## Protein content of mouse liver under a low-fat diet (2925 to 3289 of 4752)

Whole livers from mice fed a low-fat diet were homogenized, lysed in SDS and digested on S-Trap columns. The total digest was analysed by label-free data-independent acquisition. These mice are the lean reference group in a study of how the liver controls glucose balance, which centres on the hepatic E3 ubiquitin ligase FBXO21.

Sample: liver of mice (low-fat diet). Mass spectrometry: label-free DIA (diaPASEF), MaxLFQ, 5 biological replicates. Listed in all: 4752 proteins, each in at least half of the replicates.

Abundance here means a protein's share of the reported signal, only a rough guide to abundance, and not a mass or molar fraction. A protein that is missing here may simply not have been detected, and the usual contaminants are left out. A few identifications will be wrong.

Ddx23 | 23 ppm
Col4a2 | 23 ppm
Tm9sf2 | 23 ppm
Rusf1 | 23 ppm
Zbtb20 | 23 ppm
Mrpl43 | 23 ppm
Nubpl | 23 ppm
Cyp2u1 | 23 ppm
Fn3k | 23 ppm
Erlin1 | 23 ppm
Elp3 | 23 ppm
Pnlip | 23 ppm
Cpsf7 | 23 ppm
Vps52 | 23 ppm
Gnb1 | 23 ppm
Ube3a | 23 ppm
Gatb | 23 ppm
Prkra | 23 ppm
Wdr13 | 23 ppm
Tns1 | 23 ppm
Timm10b | 23 ppm
Lancl2 | 23 ppm
Ciao3 | 23 ppm
Dhx36 | 23 ppm
Rabep2 | 23 ppm, detected in 4 of 5
Rtn4 | 23 ppm
Cdc123 | 23 ppm
Trappc2 | 23 ppm
Atp2b1 | 23 ppm
Igkv14-111 | 23 ppm
Cpn2 | 23 ppm
Smu1 | 23 ppm
Rdh14 | 23 ppm
Metap1 | 23 ppm
Nipsnap2 | 23 ppm
Nat8f1 | 23 ppm
Cirbp | 23 ppm
Oxct1 | 22 ppm
Tcirg1 | 22 ppm
Reep5 | 22 ppm
Mib1 | 22 ppm
Mtmr10 | 22 ppm
Eps15l1 | 22 ppm
Paip1 | 22 ppm
Flot1 | 22 ppm
Skic3 | 22 ppm
Myh10 | 22 ppm
Snx1 | 22 ppm
Rufy3 | 22 ppm
Nras | 22 ppm
Fmr1 | 22 ppm
Ehd4 | 22 ppm
Get4 | 22 ppm
Cdc5l | 22 ppm
Ptgis | 22 ppm
Trip12 | 22 ppm
Smim26 | 22 ppm
Shtn1 | 22 ppm
Rad21 | 22 ppm
Znf207 | 22 ppm
Scrib | 22 ppm
Birc6 | 22 ppm
Sdf4 | 22 ppm
Nop10 | 22 ppm
Ubxn6 | 22 ppm
Lars2 | 22 ppm
Npc1 | 22 ppm
Snx4 | 22 ppm
Itih3 | 22 ppm
Tbc1d8b | 22 ppm
Nol7 | 22 ppm
Paf1 | 22 ppm
Herc4 | 22 ppm
Gch1 | 22 ppm
Slc7a2 | 22 ppm
Minpp1 | 22 ppm
Naa35 | 22 ppm
Nfib | 22 ppm
Ctnnbl1 | 22 ppm
Sympk | 22 ppm
Mpeg1 | 22 ppm
Lancl1 | 22 ppm
Aasdhppt | 22 ppm
Nudcd1 | 22 ppm
Nhlrc3 | 22 ppm
Ergic1 | 22 ppm
Pip4k2c | 22 ppm
Pkn1 | 22 ppm
Stat2 | 22 ppm
Ccdc25 | 22 ppm
Ttll12 | 22 ppm
Rabep1 | 22 ppm
Usp7 | 22 ppm
Dpy19l1 | 22 ppm
Xrcc5 | 22 ppm
Btd | 22 ppm
Rrm1 | 22 ppm
Polr2g | 21 ppm
Heatr5b | 21 ppm
Ago1 | 21 ppm
Osbpl9 | 21 ppm
Ubfd1 | 21 ppm
Commd7 | 21 ppm
Cdc42ep1 | 21 ppm
Apoc4 | 21 ppm
Dock7 | 21 ppm
Hyal1 | 21 ppm
Uqcc2 | 21 ppm
Pex12 | 21 ppm
Upp2 | 21 ppm
Capg | 21 ppm
Cdc73 | 21 ppm
Nup133 | 21 ppm
Trmt5 | 21 ppm
Gpc6 | 21 ppm
Ubap2l | 21 ppm
Gfpt1 | 21 ppm
Nnt | 21 ppm
Os9 | 21 ppm
Parp12 | 21 ppm
Sorbs3 | 21 ppm
Tomm34 | 21 ppm
Edf1 | 21 ppm
Drap1 | 21 ppm
Cul4b | 21 ppm
Cwc22 | 21 ppm
Ptpn23 | 21 ppm
Lgals8 | 21 ppm
Cdipt | 21 ppm
Ap3m1 | 21 ppm
Lemd3 | 21 ppm
Prp4k | 21 ppm
Brap | 21 ppm
Akap13 | 21 ppm
Bdh2 | 21 ppm
Ehd2 | 21 ppm
Etnk2 | 21 ppm
Rcn1 | 21 ppm
Mcat | 21 ppm
Psmb9 | 21 ppm
Parn | 21 ppm, detected in 4 of 5
Jpt2 | 21 ppm
Top1 | 21 ppm
Pbrm1 | 21 ppm
Pigt | 21 ppm
S100a8 | 21 ppm
Wdr77 | 21 ppm
Dtymk | 21 ppm
Tbce | 21 ppm
Uba3 | 21 ppm
Cox16 | 21 ppm
Ankzf1 | 21 ppm, detected in 4 of 5
Serpina3n | 21 ppm
Acin1 | 21 ppm
Ppm1k | 21 ppm
Gmfg | 21 ppm
Gtf2i | 21 ppm
Igkv5-39 | 21 ppm
Kctd12 | 21 ppm
Micu1 | 21 ppm
Ndufaf3 | 21 ppm
Gprin3 | 21 ppm
Lpin2 | 20 ppm
Sh3glb1 | 20 ppm
Gtpbp8 | 20 ppm
Letmd1 | 20 ppm
Chn2 | 20 ppm
Bag5 | 20 ppm
Ptprf | 20 ppm
Mrps25 | 20 ppm
Arvcf | 20 ppm
Smap2 | 20 ppm
Mrpl9 | 20 ppm
Raly | 20 ppm
Stk4 | 20 ppm
Nadsyn1 | 20 ppm
Cav1 | 20 ppm
Edc4 | 20 ppm
Secisbp2 | 20 ppm
Septin11 | 20 ppm
Vps11 | 20 ppm
Mrpl24 | 20 ppm
Mrpl27 | 20 ppm
Ctss | 20 ppm
Cavin1 | 20 ppm
Pgpep1 | 20 ppm
Q9CRC3 UPF0235 protein C15orf40 homolog | 20 ppm
Rab43 | 20 ppm
C1rl | 20 ppm
Lcat | 20 ppm
Chil3 | 20 ppm
Ccdc51 | 20 ppm
Stam2 | 20 ppm
Golga3 | 20 ppm
Znfx1 | 20 ppm
Oard1 | 20 ppm
Fbxo6 | 20 ppm
Znf622 | 20 ppm
Gbp7 | 20 ppm
Ifrd2 | 20 ppm
Col6a5 | 20 ppm
Bclaf1 | 20 ppm
Magoh/Magohb | 20 ppm
Rad23a | 20 ppm
Nudt4 | 20 ppm
Ubqln4 | 20 ppm
Dennd4c | 20 ppm
Lbr | 20 ppm
Mta2 | 20 ppm
Serpina10 | 20 ppm
Ppfibp2 | 20 ppm
Dctpp1 | 20 ppm
Fn3krp | 20 ppm
Nup35 | 20 ppm
Rbpms | 20 ppm
Rrp12 | 20 ppm
Nat8 | 20 ppm
Adck1 | 20 ppm
Fcho2 | 20 ppm
Mvk | 20 ppm
Optn | 20 ppm
Sh3bgrl3 | 20 ppm
Vps37c | 20 ppm
Tns3 | 20 ppm
Psen1 | 20 ppm
Mrpl22 | 20 ppm
Aip | 20 ppm
Cfi | 20 ppm
Pum3 | 20 ppm
Fam107b | 20 ppm
Elmo3 | 20 ppm
Rock2 | 20 ppm
Marchf5 | 20 ppm
Afg1l | 20 ppm
Add1 | 20 ppm
Trp53rka | 20 ppm
Bid | 20 ppm
Ccdc124 | 20 ppm
Raver1 | 20 ppm
Agmo | 19 ppm
Lclat1 | 19 ppm
Metap1d | 19 ppm
Pik3c3 | 19 ppm
Rab3gap2 | 19 ppm
Sigirr | 19 ppm
Isyna1 | 19 ppm
Rbks | 19 ppm
Aup1 | 19 ppm
Nhlrc2 | 19 ppm
Isca2 | 19 ppm
Fyttd1 | 19 ppm
Myo1d | 19 ppm
Necab1 | 19 ppm
Washc2 | 19 ppm
Mrpl14 | 19 ppm
Cog3 | 19 ppm
Ubtf | 19 ppm
Arhgap5 | 19 ppm
Dysf | 19 ppm
Cog1 | 19 ppm
Fam98b | 19 ppm
Abhd3 | 19 ppm
Enpp6 | 19 ppm
Ilf3 | 19 ppm
Pck2 | 19 ppm
Rae1 | 19 ppm
Aifm2 | 19 ppm
Gimd1 | 19 ppm
Gapvd1 | 19 ppm
Dnajc2 | 19 ppm
Ssrp1 | 19 ppm
Pepd | 19 ppm
Rnf25 | 19 ppm, detected in 4 of 5
Tnks1bp1 | 19 ppm
Tmbim6 | 19 ppm
Palld | 19 ppm
Polr2h | 19 ppm
Fam98c | 19 ppm
Cmtr1 | 19 ppm
Czib | 19 ppm
Mrpl48 | 19 ppm
Rnf114 | 19 ppm
Dnajb12 | 19 ppm
Mtss1 | 19 ppm
Tagln | 19 ppm
Enpp4 | 19 ppm
Nmrk1 | 19 ppm
Hnrnph3 | 19 ppm
Tmem120a | 19 ppm
Neo1 | 19 ppm
Pard3 | 19 ppm
Grb2 | 19 ppm
Xpot | 19 ppm
Jagn1 | 19 ppm
Rab8b | 19 ppm
Dgat1 | 19 ppm
C1s1 | 19 ppm
Aga | 19 ppm
Hint3 | 19 ppm
Htatsf1 | 19 ppm
Exoc1 | 19 ppm
Tfip11 | 19 ppm
Tmx3 | 18 ppm
Dtd1 | 18 ppm
Emd | 18 ppm
Oxa1l | 18 ppm
Ncoa5 | 18 ppm
Commd4 | 18 ppm
Taok1 | 18 ppm
Acot9 | 18 ppm
Ythdf1 | 18 ppm
Ada | 18 ppm
Sdr42e1 | 18 ppm
Spcs3 | 18 ppm
Rock1 | 18 ppm
Smarca5 | 18 ppm
Wdr37 | 18 ppm
Bloc1s2 | 18 ppm
Pals1 | 18 ppm
Mocs2 | 18 ppm
Exoc8 | 18 ppm
Zc3hav1 | 18 ppm
Gbp3 | 18 ppm
Csnk2a2 | 18 ppm
Hmox1 | 18 ppm
Commd9 | 18 ppm
Pld3 | 18 ppm
Med25 | 18 ppm
Pltp | 18 ppm
Dync1li2 | 18 ppm
Mrps15 | 18 ppm
Wdr26 | 18 ppm
Iba57 | 18 ppm
Fads6 | 18 ppm
Kif1c | 18 ppm
Kif1b | 18 ppm
Bles03 | 18 ppm
Gadd45gip1 | 18 ppm
Mrpl38 | 18 ppm
Dock4 | 18 ppm
Mrpl4 | 18 ppm
Rpia | 18 ppm
Mvd | 18 ppm
Ppfia1 | 18 ppm
Ate1 | 18 ppm
Trip4 | 18 ppm
Nmnat1 | 18 ppm
Vps26c | 18 ppm
Msr1 | 18 ppm
Exoc2 | 18 ppm
Trnt1 | 18 ppm
Trim12c | 18 ppm
Abca3 | 18 ppm
Pik3r4 | 18 ppm
Tm9sf1 | 18 ppm
Ranbp3 | 18 ppm
Napg | 18 ppm
Farp2 | 18 ppm
Gns | 18 ppm
Abracl | 18 ppm
Exoc7 | 18 ppm
Ik | 18 ppm
Q9D7E4 UPF0449 protein C19orf25 homolog | 18 ppm
Lsg1 | 18 ppm, detected in 4 of 5
Coa6 | 17 ppm